**MCM3 – DNA replication licensing factor MCM3 in Bos taurus**

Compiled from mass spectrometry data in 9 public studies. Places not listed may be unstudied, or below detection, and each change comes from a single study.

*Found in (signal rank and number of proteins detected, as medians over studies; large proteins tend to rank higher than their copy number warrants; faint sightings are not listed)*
  MDBK cells: #100 of 3100 (1 study)
  MDBK cells (Bos taurus with Caprine alphaherpesvirus 1): #110 of 3100 (1 study)
  blastocyst: #380 of 2200 (2 studies, 240 to 520)
  peripheral blood lymphocytes: #480 of 1900 (1 study)
  myoblasts: #780 of 4800 (1 study)
  8-12 cell embryo: #600 of 1600 (1 study)
  rumen epithelium: #870 of 3000 (1 study)
  embryo: #900 of 1700 (1 study)
  granulosa cells: #1400 of 4100 (1 study)
  4-6 cell embryo: #1100 of 1600 (1 study)
  testis: #2000 of 4400 (1 study)

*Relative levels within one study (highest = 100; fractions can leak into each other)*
  blastocyst 100, 8-12 cell embryo 31, 4-6 cell embryo 14

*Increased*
  pools of 4 in vivo-developed embryos from Holstein donor cows; blastocyst vs 8-12 cell stage: 5.5× (n=4)
  peripheral blood lymphocytes of cows whose calves had bovine neonatal pancytopenia (immune deviant phenotype); pokeweed mitogen (48 h) vs unstimulated, in BNP immune deviant cows: 4.2× (n=2)

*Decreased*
  primary bovine myoblast lines derived from skeletal muscle and expanded in culture; conventional differentiation medium vs undifferentiated myoblasts in myoblast medium: 3.5× (n=2)